## Uncharacterized protein (MYL3) in Cavia porcellus

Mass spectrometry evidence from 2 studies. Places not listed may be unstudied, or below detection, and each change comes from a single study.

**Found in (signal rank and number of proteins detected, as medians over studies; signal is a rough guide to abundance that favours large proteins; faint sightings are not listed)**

sclera; rank 1400 of 6100 (1 study)
choroid; rank 1600 of 6700 (1 study)
cochlea; rank 910 of 1300 (1 study)